**PP_3122 – CoA-transferase, subunit A, putative in Pseudomonas putida**

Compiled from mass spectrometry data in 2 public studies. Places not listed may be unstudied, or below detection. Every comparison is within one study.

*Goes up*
- gacA deletion vs parent strain [engineered Pseudomonas putida KT2440 strain 2162 cells]: 2.8x (n=4)
- 0.5 g/L isoprenol vs glucose [Pseudomonas putida KT2440 wild-type cells carrying plasmid pTE518]: 13x (n=2)
- 1 g/L isoprenol vs glucose [Pseudomonas putida KT2440 wild-type cells carrying plasmid pTE518]: 36x (n=2)
- 2 g/L isoprenol vs glucose [Pseudomonas putida KT2440 wild-type cells carrying plasmid pTE518]: 31x (n=2)
- 1 g/L isoprenol vs no isoprenol [Pseudomonas putida KT2440 carrying an empty vector]: quantified only in 1 g/L isoprenol (n=4)